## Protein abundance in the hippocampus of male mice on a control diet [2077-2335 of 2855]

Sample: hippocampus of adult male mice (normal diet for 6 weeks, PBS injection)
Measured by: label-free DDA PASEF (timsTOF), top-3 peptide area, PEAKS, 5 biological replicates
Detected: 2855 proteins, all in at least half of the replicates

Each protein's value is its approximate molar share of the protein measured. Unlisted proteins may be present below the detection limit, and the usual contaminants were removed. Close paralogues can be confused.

Epidermal growth factor receptor substrate 15 (Eps15) [P42567]: 38 ppm; Carbonyl reductase [NADPH] 3 (Cbr3) [Q8K354]: 38 ppm; Branched-chain-amino-acid aminotransferase, mitochondrial (Bcat2) [O35855]: 38 ppm; Mitochondrial fission process protein 1 (Mtfp1) [Q9CRB8]: 38 ppm; Hyaluronan and proteoglycan link protein 2 (Hapln2) [Q9ESM3]: 38 ppm, found in 4 of 5; Citramalyl-CoA lyase, mitochondrial (Clybl) [Q8R4N0]: 38 ppm; Tubulin-specific chaperone D (Tbcd) [Q8BYA0]: 37 ppm; Guanine nucleotide-binding protein G(I)/G(S)/G(O) subunit gamma-5 (Gng5) [Q80SZ7]: 37 ppm; Adenosine 5'-monophosphoramidase HINT2 (Hint2) [Q9D0S9]: 37 ppm; RNA binding protein fox-1 homolog 3 (Rbfox3) [Q8BIF2]: 37 ppm; Prosaposin receptor GPR37 (Gpr37) [Q9QY42]: 37 ppm; Sphingosine 1-phosphate receptor 1 (S1pr1) [O08530]: 37 ppm; Collagen alpha-2(IV) chain (Col4a2) [P08122]: 37 ppm; Mitochondrial fission 1 protein (Fis1) [Q9CQ92]: 37 ppm; Sickle tail protein (Skt) [A2AQ25]: 37 ppm; ATP synthase F(1) complex subunit epsilon, mitochondrial (Atp5f1e) [P56382]: 37 ppm; Prenylcysteine oxidase 1-like (Pcyox1l) [Q8C7K6]: 37 ppm.
RNA-binding protein 39 (Rbm39) [Q8VH51]: 37 ppm; Huntingtin-interacting protein 1-related protein (Hip1r) [Q9JKY5]: 37 ppm; UDP-glucose:glycoprotein glucosyltransferase 1 (Uggt1) [Q6P5E4]: 37 ppm; Polyadenylate-binding protein-interacting protein 1 (Paip1) [Q8VE62]: 37 ppm; 3',5'-cyclic-AMP phosphodiesterase 4D (Pde4d) [Q01063]: 37 ppm; UMP-CMP kinase 2, mitochondrial (Cmpk2) [Q3U5Q7]: 37 ppm; GTPase KRas (Kras) [P32883]: 37 ppm; Homer protein homolog 3 (Homer3) [Q99JP6]: 37 ppm; Cytosolic purine 5'-nucleotidase (Nt5c2) [Q3V1L4]: 37 ppm; Exportin-7 (Xpo7) [Q9EPK7]: 36 ppm, found in 4 of 5; Acyl carrier protein, mitochondrial (Ndufab1) [Q9CR21]: 36 ppm; Phosphatidylinositol 4-kinase type 2-alpha (Pi4k2a) [Q2TBE6]: 36 ppm; Ubiquitin carboxyl-terminal hydrolase MINDY-2 (Mindy2) [Q6PDI6]: 36 ppm; Ubiquitin carboxyl-terminal hydrolase 46 (Usp46) [P62069]: 36 ppm; Kv channel-interacting protein 4 (Kcnip4) [Q6PHZ8]: 36 ppm; Gamma-aminobutyric acid receptor subunit alpha-5 (Gabra5) [Q8BHJ7]: 36 ppm; Dephospho-CoA kinase domain-containing protein (Dcakd) [Q8BHC4]: 36 ppm.
Dedicator of cytokinesis protein 3 (Dock3) [Q8CIQ7]: 36 ppm; Protein TANC1 (Tanc1) [Q0VGY8]: 36 ppm; Fructosamine-3-kinase (Fn3k) [Q9ER35]: 36 ppm; Tubulin polymerization-promoting protein family member 3 (Tppp3) [Q9CRB6]: 36 ppm; Serine/threonine-protein phosphatase 6 regulatory subunit 2 (Ppp6r2) [Q8R3Q2]: 35 ppm; Long-chain-fatty-acid--CoA ligase 4 (Acsl4) [Q9QUJ7]: 35 ppm; Receptor-type tyrosine-protein phosphatase N2 (Ptprn2) [P80560]: 35 ppm; G-protein coupled receptor-associated protein LMBRD2 (Lmbrd2) [Q8C561]: 35 ppm; SUMO-activating enzyme subunit 1 (Sae1) [Q9R1T2]: 35 ppm; Acyl-coenzyme A thioesterase 1 (Acot1) [O55137]: 35 ppm; MICOS complex subunit Mic27 (Apool) [Q78IK4]: 35 ppm; Ubiquitin carboxyl-terminal hydrolase 19 (Usp19) [Q3UJD6]: 35 ppm; Neurolysin, mitochondrial (Nln) [Q91YP2]: 35 ppm; Prothymosin alpha (Ptma) [P26350]: 35 ppm, found in 4 of 5; Calpain small subunit 1 (Capns1) [O88456]: 35 ppm; Syntenin-1 (Sdcbp) [O08992]: 35 ppm; Metabotropic glutamate receptor 1 (Grm1) [P97772]: 35 ppm.
Rootletin (Crocc) [Q8CJ40]: 34 ppm; Annexin A2 (Anxa2) [P07356]: 34 ppm; Acyl-protein thioesterase 1 (Lypla1) [P97823]: 34 ppm; Formin-binding protein 1 (Fnbp1) [Q80TY0]: 34 ppm, found in 4 of 5; Tyrosine-protein phosphatase non-receptor type 9 (Ptpn9) [O35239]: 34 ppm; Clathrin interactor 1 (Clint1) [Q99KN9]: 34 ppm; Fructose-2,6-bisphosphatase TIGAR (Tigar) [Q8BZA9]: 34 ppm; NFU1 iron-sulfur cluster scaffold homolog, mitochondrial (Nfu1) [Q9QZ23]: 34 ppm; 5-oxoprolinase (Oplah) [Q8K010]: 34 ppm; Clavesin-1 (Clvs1) [Q9D4C9]: 34 ppm; Asparagine synthetase [glutamine-hydrolyzing] (Asns) [Q61024]: 34 ppm; Dehydrogenase/reductase SDR family member 4 (Dhrs4) [Q99LB2]: 34 ppm; Chaperone Ric-8A (Ric8a) [Q3TIR3]: 34 ppm; Heme-binding protein 1 (Hebp1) [Q9R257]: 34 ppm; Palmitoyl thioesterase CPT1C (Cpt1c) [Q8BGD5]: 34 ppm; Ubiquitin-like modifier-activating enzyme 6 (Uba6) [Q8C7R4]: 34 ppm; Radixin (Rdx) [P26043]: 34 ppm.
Adhesion G protein-coupled receptor L3 (Adgrl3) [Q80TS3]: 33 ppm; Nuclear transport factor 2 (Nutf2) [P61971]: 33 ppm; Amyloid beta precursor protein binding family B member 1 (Apbb1) [Q9QXJ1]: 33 ppm; Insulin-degrading enzyme (Ide) [Q9JHR7]: 33 ppm; Syntaxin-binding protein 6 (Stxbp6) [Q8R3T5]: 33 ppm; Magnesium transporter MRS2 homolog, mitochondrial (Mrs2) [Q5NCE8]: 33 ppm, found in 4 of 5; Calcium/calmodulin-dependent protein kinase type 1 (Camk1) [Q91YS8]: 33 ppm; Acyl-coenzyme A thioesterase 11 (Acot11) [Q8VHQ9]: 33 ppm; Adhesion G protein-coupled receptor B3 (Adgrb3) [Q80ZF8]: 33 ppm; m-AAA protease-interacting protein 1, mitochondrial (Maip1) [Q8BHE8]: 33 ppm; Rab11 family-interacting protein 5 (Rab11fip5) [Q8R361]: 33 ppm; Sodium- and chloride-dependent glycine transporter 1 (Slc6a9) [P28571]: 33 ppm; Calpain-1 catalytic subunit (Capn1) [O35350]: 33 ppm; BOS complex subunit NCLN (Ncln) [Q8VCM8]: 33 ppm; Rho guanine nucleotide exchange factor 12 (Arhgef12) [Q8R4H2]: 33 ppm, found in 4 of 5; Vesicle transport through interaction with t-SNAREs homolog 1B (Vti1b) [O88384]: 33 ppm, found in 4 of 5; Disks large-associated protein 2 (Dlgap2) [Q8BJ42]: 33 ppm.
Rho guanine nucleotide exchange factor 17 (Arhgef17) [Q80U35]: 33 ppm; Endoplasmic reticulum resident protein 29 (Erp29) [P57759]: 33 ppm; ER membrane protein complex subunit 2 (Emc2) [Q9CRD2]: 33 ppm; Importin subunit alpha-5 (Kpna1) [Q60960]: 32 ppm; Kinase suppressor of Ras 1 (Ksr1) [Q61097]: 32 ppm; NACHT and WD repeat domain-containing protein 2 (Nwd2) [Q6P5U7]: 32 ppm; Serine/threonine-protein kinase 38-like (Stk38l) [Q7TSE6]: 32 ppm; Peptidyl-prolyl cis-trans isomerase FKBP1A (Fkbp1a) [P26883]: 32 ppm; Autophagy protein 5 (Atg5) [Q99J83]: 32 ppm; Serine/threonine-protein kinase PAK 2 (Pak2) [Q8CIN4]: 32 ppm; Dystonin (Dst) [Q91ZU6]: 32 ppm; Cleavage and polyadenylation specificity factor subunit 6 (Cpsf6) [Q6NVF9]: 32 ppm; 1-acyl-sn-glycerol-3-phosphate acyltransferase gamma (Agpat3) [Q9D517]: 32 ppm; Catechol O-methyltransferase (Comt) [O88587]: 32 ppm; GTP-binding protein 1 (Gtpbp1) [O08582]: 32 ppm; Junctophilin-3 (Jph3) [Q9ET77]: 32 ppm; Nuclear pore complex protein Nup155 (Nup155) [Q99P88]: 32 ppm.
Pyruvate dehydrogenase phosphatase regulatory subunit, mitochondrial (Pdpr) [Q7TSQ8]: 32 ppm; Peroxisomal biogenesis factor 19 (Pex19) [Q8VCI5]: 32 ppm; Cysteine-rich and transmembrane domain-containing protein 1 (Cystm1) [Q8K353]: 32 ppm, found in 4 of 5; Bis(5'-nucleosyl)-tetraphosphatase [asymmetrical] (Nudt2) [P56380]: 32 ppm; Arf-GAP with SH3 domain, ANK repeat and PH domain-containing protein 1 (Asap1) [Q9QWY8]: 32 ppm; Plastin-2 (Lcp1) [Q61233]: 32 ppm; Bridge-like lipid transfer protein family member 3B (Bltp3b) [A2RSJ4]: 32 ppm; Disintegrin and metalloproteinase domain-containing protein 10 (Adam10) [O35598]: 32 ppm; Damage-control phosphatase ARMT1 (Armt1) [A6H630]: 32 ppm; Dedicator of cytokinesis protein 10 (Dock10) [Q8BZN6]: 32 ppm; Ras-related protein Rab-9B (Rab9b) [Q8BHH2]: 32 ppm; Dynactin subunit 3 (Dctn3) [Q9Z0Y1]: 31 ppm; Hsp70-binding protein 1 (Hspbp1) [Q99P31]: 31 ppm; Plakophilin-4 (Pkp4) [Q68FH0]: 31 ppm; Serine/threonine-protein kinase 32C (Stk32c) [Q8QZV4]: 31 ppm; ATP-binding cassette sub-family F member 1 (Abcf1) [Q6P542]: 31 ppm; Purine nucleoside phosphorylase (Pnp) [P23492]: 31 ppm.
Casein kinase I isoform gamma-1 (Csnk1g1) [Q8BTH8]: 31 ppm; Lysosomal alpha-glucosidase (Gaa) [P70699]: 31 ppm; Elongator complex protein 3 (Elp3) [Q9CZX0]: 31 ppm; Rho GTPase-activating protein 23 (Arhgap23) [Q69ZH9]: 31 ppm; Oxysterol-binding protein-related protein 2 (Osbpl2) [Q8BX94]: 31 ppm; Dystrophia myotonica WD repeat-containing protein (Dmwd) [Q08274]: 31 ppm; ATP synthase F(0) complex subunit a (Mtatp6) [P00848]: 31 ppm; Trafficking protein particle complex subunit 11 (Trappc11) [B2RXC1]: 31 ppm; Mitochondrial import receptor subunit TOM40B (Tomm40l) [Q9CZR3]: 31 ppm; NADH dehydrogenase [ubiquinone] 1 alpha subcomplex assembly factor 4 (Ndufaf4) [Q9D1H6]: 31 ppm; Seizure 6-like protein 2 (Sez6l2) [Q4V9Z5]: 31 ppm; Translation initiation factor eIF2B subunit beta (Eif2b2) [Q99LD9]: 31 ppm; Tripeptidyl-peptidase 1 (Tpp1) [O89023]: 31 ppm; Potassium voltage-gated channel subfamily KQT member 2 (Kcnq2) [Q9Z351]: 31 ppm; Disabled homolog 2-interacting protein (Dab2ip) [Q3UHC7]: 31 ppm; ER membrane protein complex subunit 1 (Emc1) [Q8C7X2]: 31 ppm; Excitatory amino acid transporter 3 (Slc1a1) [P51906]: 31 ppm, found in 4 of 5.
MAP7 domain-containing protein 1 (Map7d1) [A2AJI0]: 31 ppm; C2 domain-containing protein 5 (C2cd5) [Q7TPS5]: 31 ppm; Centrosomal protein of 170 kDa (Cep170) [Q6A065]: 31 ppm; Triokinase/FMN cyclase (Tkfc) [Q8VC30]: 31 ppm; AP-3 complex subunit sigma-2 (Ap3s2) [Q8BSZ2]: 31 ppm; DNA topoisomerase 2-beta (Top2b) [Q64511]: 31 ppm; Actin nucleation-promoting factor WASL (Wasl) [Q91YD9]: 30 ppm; Far upstream element-binding protein 1 (Fubp1) [Q91WJ8]: 30 ppm; Protein FAM241B (Fam241b) [Q9D882]: 30 ppm; Ras-related protein R-Ras (Rras) [P10833]: 30 ppm; Adenylyltransferase and sulfurtransferase MOCS3 (Mocs3) [A2BDX3]: 30 ppm; Trafficking protein particle complex subunit 3 (Trappc3) [O55013]: 30 ppm; Eukaryotic translation initiation factor 4E (Eif4e) [P63073]: 30 ppm; Transcription elongation factor A protein-like 3 (Tceal3) [Q8R0A5]: 30 ppm; Exocyst complex component 6B (Exoc6b) [A6H5Z3]: 30 ppm; SH3 domain-containing kinase-binding protein 1 (Sh3kbp1) [Q8R550]: 30 ppm; Glutaredoxin-3 (Glrx3) [Q9CQM9]: 30 ppm.
Protein FAM98A (Fam98a) [Q3TJZ6]: 30 ppm, found in 4 of 5; Tyrosine-protein kinase Fyn (Fyn) [P39688]: 30 ppm; Mitochondrial fission regulator 1-like (Mtfr1l) [Q9CWE0]: 30 ppm; Tight junction protein 2 (Tjp2) [Q9Z0U1]: 30 ppm; Fermitin family homolog 2 (Fermt2) [Q8CIB5]: 30 ppm; Spliceosome associated factor 3, U4/U6 recycling protein (Sart3) [Q9JLI8]: 30 ppm; Ectonucleoside triphosphate diphosphohydrolase 2 (Entpd2) [O55026]: 30 ppm; Inositol-3-phosphate synthase 1 (Isyna1) [Q9JHU9]: 30 ppm; Proteasomal ubiquitin receptor ADRM1 (Adrm1) [Q9JKV1]: 30 ppm; SWI/SNF complex subunit SMARCC2 (Smarcc2) [Q6PDG5]: 30 ppm; L-2-hydroxyglutarate dehydrogenase, mitochondrial (L2hgdh) [Q91YP0]: 30 ppm; Mitochondrial peptide methionine sulfoxide reductase (Msra) [Q9D6Y7]: 29 ppm; Constitutive coactivator of PPAR-gamma-like protein 1 (FAM120A) [Q6A0A9]: 29 ppm; Cysteine protease ATG4B (Atg4b) [Q8BGE6]: 29 ppm; 6-phosphofructo-2-kinase/fructose-2,6-bisphosphatase 2 (Pfkfb2) [P70265]: 29 ppm; ADP-ribosyl cyclase/cyclic ADP-ribose hydrolase 1 (Cd38) [P56528]: 29 ppm; Mitochondrial import inner membrane translocase subunit Tim23 (Timm23) [Q9WTQ8]: 29 ppm, found in 4 of 5.
Beta-enolase (Eno3) [P21550]: 29 ppm; SCY1-like protein 2 (Scyl2) [Q8CFE4]: 29 ppm; Proteasome activator complex subunit 2 (Psme2) [P97372]: 29 ppm; Protein-glutamine gamma-glutamyltransferase 2 (Tgm2) [P21981]: 29 ppm; Transportin-3 (Tnpo3) [Q6P2B1]: 29 ppm; Autophagy-related protein 9A (Atg9a) [Q68FE2]: 29 ppm; E3 ubiquitin-protein ligase RNF14 (Rnf14) [Q9JI90]: 29 ppm; Transportin-1 (Tnpo1) [Q8BFY9]: 29 ppm; Oxygen-dependent coproporphyrinogen-III oxidase, mitochondrial (Cpox) [P36552]: 29 ppm; Protein prune homolog 2 (Prune2) [Q52KR3]: 29 ppm, found in 4 of 5; Inosine-5'-monophosphate dehydrogenase 2 (Impdh2) [P24547]: 29 ppm; Ribosome-binding protein 1 (Rrbp1) [Q99PL5]: 29 ppm; Adenylate kinase 2, mitochondrial (Ak2) [Q9WTP6]: 29 ppm; Katanin p60 ATPase-containing subunit A-like 1 (Katnal1) [Q8K0T4]: 29 ppm; Trafficking protein particle complex subunit 4 (Trappc4) [Q9ES56]: 29 ppm; Glucosamine-6-phosphate deaminase 1 (Gnpda1) [O88958]: 28 ppm; Actin, aortic smooth muscle (Acta2) [P62737]: 28 ppm.
Titin (Ttn) [A2ASS6]: 28 ppm; Acetyl-CoA carboxylase 1 (Acaca) [Q5SWU9]: 28 ppm; Small ribosomal subunit protein eS27 (Rps27) [Q6ZWU9]: 28 ppm; Protein lin-7 homolog A (Lin7a) [Q8JZS0]: 28 ppm; Synaptotagmin-17 (Syt17) [Q920M7]: 28 ppm; Muscarinic acetylcholine receptor M1 (Chrm1) [P12657]: 28 ppm; PITH domain-containing protein 1 (Pithd1) [Q8BWR2]: 28 ppm; Ubiquitin-conjugating enzyme E2 Z (Ube2z) [Q3UE37]: 28 ppm; Glycerophosphocholine cholinephosphodiesterase ENPP6 (Enpp6) [Q8BGN3]: 28 ppm; Aminoacyl tRNA synthase complex-interacting multifunctional protein 2 (Aimp2) [Q8R010]: 28 ppm; Collagen alpha-1(IV) chain (Col4a1) [P02463]: 28 ppm; Breakpoint cluster region protein (Bcr) [Q6PAJ1]: 28 ppm; Large ribosomal subunit protein eL43 (Rpl37a) [P61514]: 28 ppm; Translational activator of cytochrome c oxidase 1 (Taco1) [Q8K0Z7]: 28 ppm; Myeloid-derived growth factor (Mydgf) [Q9CPT4]: 27 ppm; Eukaryotic translation initiation factor 3 subunit I (Eif3i) [Q9QZD9]: 27 ppm; Thioredoxin domain-containing protein 5 (Txndc5) [Q91W90]: 27 ppm.
RAS guanyl-releasing protein 1 (Rasgrp1) [Q9Z1S3]: 27 ppm; Ankyrin-1 (Ank1) [Q02357]: 27 ppm; Synaptophysin-like protein 1 (Sypl1) [O09117]: 27 ppm; Small ribosomal subunit protein mS29 (Dap3) [Q9ER88]: 27 ppm; Chromobox protein homolog 5 (Cbx5) [Q61686]: 27 ppm; Cytoplasmic phosphatidylinositol transfer protein 1 (Pitpnc1) [Q8K4R4]: 27 ppm; Ubiquitin-conjugating enzyme E2 Q1 (Ube2q1) [Q7TSS2]: 27 ppm; Volume-regulated anion channel subunit LRRC8A (Lrrc8a) [Q80WG5]: 27 ppm; Tumor protein D54 (Tpd52l2) [Q9CYZ2]: 27 ppm; 7-dehydrocholesterol reductase (Dhcr7) [O88455]: 27 ppm; Ubiquitin-conjugating enzyme E2 H (Ube2h) [P62257]: 27 ppm; Syntaxin-binding protein 3 (Stxbp3) [Q60770]: 27 ppm; Large ribosomal subunit protein eL34 (Rpl34) [Q9D1R9]: 27 ppm, found in 4 of 5; Protein PRRC2C (Prrc2c) [Q3TLH4]: 27 ppm; Girdin (Ccdc88a) [Q5SNZ0]: 27 ppm; PiggyBac transposable element-derived protein 5 (Pgbd5) [D3YZI9]: 27 ppm; Eukaryotic translation initiation factor 5B (Eif5b) [Q05D44]: 26 ppm.
Guided entry of tail-anchored proteins factor CAMLG (Camlg) [P49070]: 26 ppm; Chitinase domain-containing protein 1 (Chid1) [Q922Q9]: 26 ppm; Small ribosomal subunit protein mS27 (Mrps27) [Q8BK72]: 26 ppm, found in 4 of 5; Voltage-dependent L-type calcium channel subunit beta-3 (Cacnb3) [P54285]: 26 ppm; U1 small nuclear ribonucleoprotein A (Snrpa) [Q62189]: 26 ppm; Neuroligin-1 (Nlgn1) [Q99K10]: 26 ppm; Protein MTSS 2 (Mtss2) [Q6P9S0]: 26 ppm; Methylosome subunit pICln (Clns1a) [Q61189]: 26 ppm; Eukaryotic translation initiation factor 3 subunit G (Eif3g) [Q9Z1D1]: 26 ppm; Protein MON2 homolog (Mon2) [Q80TL7]: 26 ppm; ADP-ribose glycohydrolase MACROD2 (Macrod2) [Q3UYG8]: 26 ppm; NMDA receptor synaptonuclear signaling and neuronal migration factor (Nsmf) [Q99NF2]: 26 ppm; Nuclear protein localization protein 4 homolog (Nploc4) [P60670]: 26 ppm; Rho GTPase-activating protein 32 (Arhgap32) [Q811P8]: 26 ppm; Ubiquitin carboxyl-terminal hydrolase 47 (Usp47) [Q8BY87]: 26 ppm; Axin interactor, dorsalization-associated protein (Aida) [Q8C4Q6]: 26 ppm; Receptor-type tyrosine-protein phosphatase eta (Ptprj) [Q64455]: 26 ppm.
Acyl-CoA-binding domain-containing protein 6 (Acbd6) [Q9D061]: 25 ppm; F-box only protein 22 (Fbxo22) [Q78JE5]: 25 ppm; Formin-like protein 2 (Fmnl2) [A2APV2]: 25 ppm; Phosphatidylinositol 3,4,5-trisphosphate 3-phosphatase and dual-specificity protein phosphatase PTEN (Pten) [O08586]: 25 ppm; Exopolyphosphatase PRUNE1 (Prune1) [Q8BIW1]: 25 ppm; Very-long-chain (3R)-3-hydroxyacyl-CoA dehydratase 2 (Hacd2) [Q9D3B1]: 25 ppm; Syntaxin-8 (Stx8) [O88983]: 25 ppm; Pregnancy zone protein (Pzp) [Q61838]: 25 ppm; Regulator of G-protein signaling 7-binding protein (Rgs7bp) [Q8BQP9]: 25 ppm; [Pyruvate dehydrogenase [acetyl-transferring]]-phosphatase 1, mitochondrial (Pdp1) [Q3UV70]: 25 ppm; Adenosine 5'-monophosphoramidase HINT3 (Hint3) [Q9CPS6]: 25 ppm; CKLF-like MARVEL transmembrane domain-containing protein 4 (Cmtm4) [Q8CJ61]: 25 ppm; Importin subunit alpha-7 (Kpna6) [O35345]: 25 ppm; Zinc finger C2HC domain-containing protein 1A (Zc2hc1a) [Q8BJH1]: 25 ppm, found in 4 of 5; ATP-binding cassette sub-family D member 3 (Abcd3) [P55096]: 25 ppm; Protein disulfide-isomerase TMX3 (Tmx3) [Q8BXZ1]: 25 ppm; Guanylate kinase (Guk1) [Q64520]: 25 ppm.
Integrin beta-2 (Itgb2) [P11835]: 25 ppm; Protein diaphanous homolog 1 (Diaph1) [O08808]: 25 ppm; Chromobox protein homolog 3 (Cbx3) [P23198]: 25 ppm; Ras-related protein Rab-39B (Rab39b) [Q8BHC1]: 25 ppm.